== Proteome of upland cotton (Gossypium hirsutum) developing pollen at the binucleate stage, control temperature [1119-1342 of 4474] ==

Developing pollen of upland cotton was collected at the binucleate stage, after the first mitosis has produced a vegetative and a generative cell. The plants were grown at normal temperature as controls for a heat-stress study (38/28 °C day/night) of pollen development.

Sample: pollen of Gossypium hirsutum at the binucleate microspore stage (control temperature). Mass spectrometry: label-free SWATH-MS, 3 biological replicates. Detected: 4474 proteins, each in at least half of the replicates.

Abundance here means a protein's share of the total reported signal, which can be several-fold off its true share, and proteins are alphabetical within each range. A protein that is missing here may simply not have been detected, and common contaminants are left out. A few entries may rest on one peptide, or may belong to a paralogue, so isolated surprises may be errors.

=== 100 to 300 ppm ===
4CL1 (4-coumarate--CoA ligase 2-like) [E4W5X7]; A0A1U8IZT3; A0A1U8JR79; A0A1U8KDF0; A0A1U8M168; A0A1U8NH64; A0A1U8P7R5; A0A2L0P0Q0; DET3 (V-type proton ATPase subunit C) [Q0PGG3]; FLA12 (Fasciclin-like arabinogalactan protein 12) [A9XTL7]; GhCAP (Adenylyl cyclase-associated protein) [Q9ZWM6]; GRPL2 (UDP-arabinopyranose mutase) [Q0PW29]; LOC107886061 (Acyl-coenzyme A oxidase) [E9L0E1]; LOC107887231 (Probable calcium-binding protein CML27) [A0A1U8HU70]; LOC107887285 (Protein-L-isoaspartate O-methyltransferase) [A0A1U8HLN7]; LOC107888555 (Chaperone protein ClpB3, chloroplastic) [A0A1U8HQ81]; LOC107889132 (MAR-binding filament-like protein 1-1 isoform X1) [A0A1U8HYB4]; LOC107891011 (Glutathione S-transferase) [A0A0U1WT38]; LOC107891599 (Superoxide dismutase [Cu-Zn]) [A0A1U8I6T3]; LOC107892251 (Heterogeneous nuclear ribonucleoprotein 1 isoform X1) [A0A1U8IAH1]; LOC107895299 (Universal stress protein PHOS32) [A0A1U8IDE0]; LOC107897068 (Malate dehydrogenase) [A0A1U8IPW6]; LOC107897176 (T-complex protein 1 subunit gamma) [A0A1U8INP3]; LOC107897525 (Xaa-Pro aminopeptidase) [A0A1U8IK86]; LOC107898324 (Anther-specific protein LAT52) [A0A1U8ITT5]; LOC107898405 (inositol-3-phosphate synthase) [A0A1U8ISI8]; LOC107898789 (GTP cyclohydrolase II) [A0A1U8IV86]; LOC107901999 (Importin-5) [A0A1U8IZZ5].
LOC107903902 (Signal recognition particle subunit SRP72) [A0A1U8J5G8]; LOC107905500 (Uncharacterized protein isoform X2) [A0A1U8JG01]; LOC107905649 (Neutral ceramidase) [A0A1U8JHP0]; LOC107906743 (Proteasome subunit alpha type) [A0A1U8JGF0]; LOC107908844 (Mitotic checkpoint protein BUB3.2 isoform X1) [A0A1U8JTL5]; LOC107909008 (5-oxoprolinase-like) [A0A1U8JNL4]; LOC107909179 (phosphoenolpyruvate carboxylase) [A0A1U8JV22]; LOC107911691 (Glucosidase II subunit alpha) [A0A1U8JXS6]; LOC107912119 (Small ribosomal subunit protein uS5) [A0A1U8JZG0]; LOC107913581 (Glutathione synthetase) [A0A1U8K9R1]; LOC107914012 (Mitochondrial phosphate carrier protein 3, mitochondrial) [A0A1U8KC34]; LOC107914251 (Monothiol glutaredoxin-S15, mitochondrial) [A0A1U8K7W7]; LOC107914445 (Ultraviolet-B receptor UVR8) [A0A1U8KD20]; LOC107914458 (T-complex protein 1 subunit gamma) [A0A1U8K8P3]; LOC107914625 (Membrane-associated 30 kDa protein, chloroplastic isoform X2) [A0A1U8KEF0]; LOC107914717 (Probable aldo-keto reductase 2) [A0A1U8K9N6]; LOC107914878 (NADH dehydrogenase [ubiquinone] 1 alpha subcomplex subunit 13) [A0A1U8KFE1]; LOC107916590 (LOW QUALITY PROTEIN: 60S ribosomal protein L27a-3) [A0A1U8KFQ5]; LOC107917884 (Nuclear-pore anchor isoform X2) [A0A1U8KJX3]; LOC107921158 (adenylate kinase) [A0A1U8KVP0]; LOC107922592 (Probable ATP synthase 24 kDa subunit, mitochondrial) [A0A1U8L0G6]; LOC107922621 (Protein TIC 22, chloroplastic) [A0A1U8L0P5]; LOC107924412 (Cysteine synthase) [A0A1U8L6W0]; LOC107924422 (Glucose-1-phosphate adenylyltransferase) [B6RQ84]; LOC107926030 (2-oxoglutarate dehydrogenase, mitochondrial) [A0A1U8LCF4]; LOC107926140 (Nicotinamide-nucleotide adenylyltransferase) [A0A1U8LGY1]; LOC107926808 (Uncharacterized protein) [A0A1U8LJ61]; LOC107927085 (Sorting nexin 2A) [A0A1U8LG16].
LOC107928242 ((S)-ureidoglycine aminohydrolase cupin domain-containing protein) [A0A1U8LJX8]; LOC107928685 (NADH dehydrogenase [ubiquinone] flavoprotein 1, mitochondrial) [A0A1U8LQF8]; LOC107929674 (RGG repeats nuclear RNA binding protein A isoform X1) [A0A1U8LQ28]; LOC107931243 (S-adenosylmethionine synthase) [A0A1U8LVF4]; LOC107931602 (Cytochrome b-c1 complex subunit 8) [A0A1U8LWX8]; LOC107933119 (Peptidyl-prolyl cis-trans isomerase) [A0A1U8M522]; LOC107934288 (Eukaryotic translation initiation factor 3 subunit D) [A0A1U8M5Q5]; LOC107935447 (Peptidyl-prolyl cis-trans isomerase E) [A0A1U8MD94]; LOC107935704 (DNA sliding clamp PCNA) [A0A1U8MAQ1]; LOC107936572 (Gamma carbonic anhydrase 1, mitochondrial) [A0A1U8MD91]; LOC107937568 (CCT-beta) [A0A1U8MGP5]; LOC107938475 (Pyruvate dehydrogenase E1 component subunit beta) [A0A1U8MNM6]; LOC107939885 (Probable enoyl-CoA hydratase 2, mitochondrial isoform X1) [A0A1U8MT94]; LOC107939903 (Ubiquitin carboxyl-terminal hydrolase) [A0A1U8MPL5]; LOC107942449 (Protein TOC75-3, chloroplastic) [A0A1U8MXP2]; LOC107943054 (Dynamin-related protein 1E) [A0A1U8N352]; LOC107945533 (ATP synthase subunit O, mitochondrial) [A0A1U8N7X6]; LOC107945930 (Probable inactive purple acid phosphatase 29) [A0A1U8N909]; LOC107945997 (Probable glutamyl endopeptidase, chloroplastic) [A0A1U8N9L4]; LOC107947024 (cysteine--tRNA ligase) [A0A1U8NDD7]; LOC107947166 (MYG1 protein isoform X1) [A0A1U8NE04]; LOC107947290 (phosphoglucomutase (alpha-D-glucose-1,6-bisphosphate-dependent)) [A0A1U8NED5]; LOC107948544 (Fructose-bisphosphate aldolase) [A0A1U8NHN3]; LOC107948643 (Thioredoxin) [A0A1U8NL27]; LOC107948862 (Mitochondrial uncoupling protein 1) [A0A1U8NJI8]; LOC107951697 (ATP-dependent 6-phosphofructokinase) [A0A1U8NTK7]; LOC107951835 (ER membrane protein complex subunit 10) [A0A1U8NWK7]; LOC107952135 (Glycine-rich RNA-binding protein GRP1A) [A0A1U8NV97].
LOC107953284 (60S acidic ribosomal protein P2-1) [A0A1U8NYI9]; LOC107953634 (Ribosomal protein L15) [A0A1U8P2A4]; LOC107953747 (Stromal cell-derived factor 2-like protein) [A0A1U8P2Q2]; LOC107954838 (6-phosphogluconate dehydrogenase, decarboxylating) [A0A1U8P4I7]; LOC107954857 (2-oxoglutarate-dependent dioxygenase DAO) [A0A1U8P485]; LOC107957569 (COP9 signalosome complex subunit 4) [A0A1U8PBN1]; LOC107958005 (ATP-dependent zinc metalloprotease FTSH 10, mitochondrial isoform X1) [A0A1U8PFT4]; LOC107958296 (Plant UBX domain-containing protein 4) [A0A1U8PH26]; LOC107958445 (Plasma membrane ATPase) [A0A1U8PEU2]; LOC107960344 (Malic enzyme) [A0A1U8PPK4]; LOC107960412 (glucan endo-1,3-beta-D-glucosidase) [A0A1U8PPH7]; LOC107961684 (Chaperone protein ClpB4, mitochondrial isoform X1) [A0A1U8PSJ6]; LOC107962242 (14-3-3-like protein) [A0A1U8PUT1]; LOC107962385 (Acetyl-coenzyme A synthetase) [A0A1U8PVD1]; LOC107962933 (5-methyltetrahydropteroyltriglutamate--homocysteine S-methyltransferase) [A0A1U8PXH9]; LOC107963854 (Gamma-interferon-responsive lysosomal thiol protein) [A0A1U8PZZ2].

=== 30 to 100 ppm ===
A0A1U8I0U0; A0A1U8I4C1; A0A1U8I4U3; A0A1U8IFW5; A0A1U8IP17; A0A1U8IQH7; A0A1U8IZJ3; A0A1U8JQF1; A0A1U8M5T3; A0A1U8N6U4; A0A1U8N8M7; A0A1U8NZL7; A0A1U8P3I3; A0A385CI31; LOC107888562 (Probable ubiquitin conjugation factor E4) [A0A1U8HXV3]; LOC107888756 (Guanosine deaminase) [A0A1U8HR33]; LOC107889147 (Topless-related protein 1 isoform X2) [A0A1U8I010]; LOC107889268 (Protein groES) [A0A1U8I0E2]; LOC107891263 (CDK5RAP3-like protein isoform X2) [A0A1U8I6X7]; LOC107893403 (40S ribosomal protein S14-3) [A0A1U8IDM8].
LOC107894049 (Succinate--CoA ligase [ADP-forming] subunit alpha, mitochondrial) [A0A1U8IFW4]; LOC107894075 (SNF1-related protein kinase regulatory subunit gamma-1-like) [A0A1U8IFY5]; LOC107894141 (L-arabinokinase) [A0A1U8IES8]; LOC107894190 (ditrans,polycis-polyprenyl diphosphate synthase [(2E,6E)-farnesyldiphosphate specific]) [A0A1U8I9L3]; LOC107894667 (Acyltransferase-like protein At1g54570, chloroplastic) [A0A1U8IB16]; LOC107895027 (Superoxide dismutase [Cu-Zn]) [A0A1U8IBW9]; LOC107895161 (Protein DNA-DAMAGE INDUCIBLE 1) [A0A1U8ICG6]; LOC107896456 (Dynamin-related protein 12A isoform X1) [A0A1U8IG65]; LOC107897036 (Glyceraldehyde-3-phosphate dehydrogenase) [A0A1U8IIF1]; LOC107899178 (Bifunctional TH2 protein, mitochondrial) [A0A1U8IQM7]; LOC107900609 (HECT-type E3 ubiquitin transferase) [A0A1U8IUH3]; LOC107900620 (NADH:ubiquinone reductase (non-electrogenic)) [A0A1U8IUN0]; LOC107901582 (40S ribosomal protein S12) [A0A1U8IYH8]; LOC107901766 (2-C-methyl-D-erythritol 4-phosphate cytidylyltransferase) [A0A1U8IZ83]; LOC107904512 (Luminal-binding protein 5) [A0A1U8JDS2]; LOC107905130 (protein-serine/threonine phosphatase) [A0A1U8JA36]; LOC107905188 (Xylulose kinase) [A0A1U8JAB1]; LOC107905348 (Pyruvate kinase) [A0A1U8JGQ9]; LOC107905599 (Cysteine proteinase RD21A) [A0A1U8JHJ3]; LOC107906722 (Outer envelope protein 80, chloroplastic) [A0A1U8JGC2].
LOC107906729 (Beta-galactosidase) [A0A1U8JG61]; LOC107906839 (Stromal cell-derived factor 2-like protein) [A0A1U8JGR9]; LOC107908697 (Complex III subunit 9) [A0A1U8JMB3]; LOC107908728 (60S ribosomal protein L24) [A0A1U8JRU6]; LOC107908920 (methylmalonate-semialdehyde dehydrogenase (CoA acylating)) [A0A1U8JSF7]; LOC107909556 (Vacuolar-sorting protein BRO1) [A0A1U8JQT8]; LOC107909695 (Glutamate--glyoxylate aminotransferase 2) [A0A1U8JRB7]; LOC107909719 (Alpha-galactosidase) [A0A1U8JRG8]; LOC107912303 (Uncharacterized protein) [A0A1U8K4K7]; LOC107913416 (Elongation factor 1-delta) [A0A1U8KA11]; LOC107913586 (26S proteasome regulatory subunit 4 homolog B) [A0A1U8KAP7]; LOC107913902 (Golgin candidate 5-like) [A0A1U8K6D0]; LOC107914151 (3-isopropylmalate dehydrogenase) [A0A1U8K7G0]; LOC107914378 (alanine--glyoxylate transaminase) [A0A1U8KDN0]; LOC107916292 (Aminoacyl tRNA synthase complex-interacting multifunctional protein 1 isoform X1) [A0A1U8KJ44]; LOC107916418 (Subtilisin-like protease SBT1.4) [A0A1U8KKE7]; LOC107918099 (anthranilate synthase) [A0A1U8KKW0]; LOC107920014 (Hypersensitive-induced response protein 1) [A0A1U8KW49]; LOC107920217 (Single-stranded DNA-binding protein WHY1, chloroplastic isoform X3) [A0A1U8KS48]; LOC107922257 (AT-rich interactive domain-containing protein 5 isoform X1) [A0A1U8KZ64].
LOC107922729 (riboflavin kinase) [A0A1U8L134]; LOC107923008 (Germin-like protein) [A0A1U8L5P7]; LOC107923382 (Pyruvate dehydrogenase E1 component subunit alpha) [A0A1U8L6R5]; LOC107924079 (Hsp70-Hsp90 organizing protein 3) [A0A1U8L5G3]; LOC107924312 (Nuclear transport factor 2 isoform X2) [A0A1U8L6F4]; LOC107924369 (Uridine kinase C227.14 isoform X4) [A0A1U8L6P3]; LOC107924743 (Monothiol glutaredoxin-S10) [A0A1U8L885]; LOC107925141 (Apoptosis inhibitor 5-like protein API5) [A0A1U8L9C8]; LOC107926441 (40S ribosomal protein S17-like) [A0A1U8LDU1]; LOC107927986 (EF-hand domain-containing protein) [A0A1U8LN62]; LOC107928203 (60S acidic ribosomal protein P2A) [A0A1U8LK33]; LOC107928543 (Lipoxygenase) [A0A1U8LP91]; LOC107928919 (Vacuolar-sorting receptor 3 isoform X2) [A0A1U8LR69]; LOC107928971 (Probable prefoldin subunit 5) [A0A1U8LMI8]; LOC107929630 (10 kDa chaperonin 1, chloroplastic) [A0A1U8LTQ8]; LOC107930242 (Protein ASPARTIC PROTEASE IN GUARD CELL 1) [A0A1U8LRW9]; LOC107931298 (FAM10 family protein At4g22670 isoform X2) [A0A1U8LZ15]; LOC107931350 (Aspartate aminotransferase) [A0A1U8LW26]; LOC107931936 (Cytochrome b-c1 complex subunit 6) [A0A1U8M1I3]; LOC107933310 (Xanthoxin dehydrogenase isoform X1) [A0A1U8M2F2].
LOC107933506 (Plant intracellular Ras-group-related LRR protein 9) [A0A1U8M339]; LOC107933603 (Protein ROOT HAIR DEFECTIVE 3 homolog) [A0A1U8M6R4]; LOC107934234 (14-3-3-like protein A) [A0A1U8M5Q7]; LOC107934292 (phosphoglycolate phosphatase) [A0A1U8M5R7]; LOC107935595 (Peptidase S9 prolyl oligopeptidase catalytic domain-containing protein) [A0A1U8MA38]; LOC107936043 (E1 ubiquitin-activating enzyme) [A0A1U8MF38]; LOC107936093 (Cell wall / vacuolar inhibitor of fructosidase 1) [A0A1U8MF97]; LOC107936510 (Fatty-acid-binding protein 1) [A0A1U8MD09]; LOC107937248 (5'-nucleotidase SurE isoform X1) [A0A1U8MJ36]; LOC107938502 (DNA damage-binding protein 1a) [A0A1U8MNQ9]; LOC107939290 (Peroxisomal membrane protein PEX14) [A0A1U8MRD9]; LOC107939407 (chitinase) [A0A1U8MN09]; LOC107939473 (Splicing factor 3B subunit 6-like protein) [A0A1U8MRX8]; LOC107940253 (TOM1-like protein 1) [A0A1U8MUG8]; LOC107940649 (Ribonuclease 1) [A0A1U8MRU8]; LOC107941273 (Ribosomal protein) [A0A1U8MU22]; LOC107941387 (Phosphoribulokinase) [A0A1U8MY22]; LOC107941400 (UPF0603 protein At1g54780, chloroplastic) [A0A1U8MUD8]; LOC107942729 (Pyruvate kinase) [A0A1U8MYL4]; LOC107942735 (Sm protein F) [A0A1U8MYL9].
LOC107943566 (Glycine-rich RNA-binding protein 2, mitochondrial) [A0A1U8N4Q3]; LOC107943924 (14-3-3-like protein) [A0A1U8N2A9]; LOC107945801 (Cold shock domain-containing protein 3) [A0A1U8NC58]; LOC107949095 (Coatomer subunit alpha) [A0A1U8NMN4]; LOC107949142 (40S ribosomal protein S6) [A0A1U8NKI8]; LOC107949182 (plant cystathionine gamma-synthase) [A0A1U8NKM9]; LOC107949818 (Geranylgeranyl diphosphate reductase, chloroplastic) [A0A1U8NQ28]; LOC107950233 (Universal stress protein PHOS32) [A0A1U8NRE3]; LOC107952892 (Uncharacterized protein At1g03900) [A0A1U8NZR7]; LOC107952893 (Dolichyl-diphosphooligosaccharide--protein glycosyltransferase subunit 2) [A0A1U8P049]; LOC107954863 (60S ribosomal protein L27) [A0A1U8P722]; LOC107955158 (Adenylosuccinate lyase) [A0A1U8P576]; LOC107955546 (V-type proton ATPase subunit) [A0A1U8P6I6]; LOC107957083 (dihydroxy-acid dehydratase) [A0A1U8PCH0]; LOC107958427 (Serine/threonine-protein phosphatase 2A 55 kDa regulatory subunit B) [A0A1U8PHL5]; LOC107958483 (Uncharacterized protein) [A0A1U8PEW9]; LOC107960076 (Uncharacterized protein At4g28440) [A0A1U8PKQ7]; LOC107960080 (Mitochondrial outer membrane protein porin of 36 kDa) [A0A1U8PKR5]; LOC107960131 (Gamma-soluble NSF attachment protein) [A0A1U8PNI2]; LOC107961143 (Anther-specific protein LAT52) [A0A1U8PR92].
LOC107962718 (Phosphotransferase) [A0A1U8PU71]; MPK6 (Mitogen-activated protein kinase) [A0A0A7R535]; nad7 (NADH dehydrogenase [ubiquinone] iron-sulfur protein 2) [A0A455M176]; PRF6 (Profilin) [G9B5U7].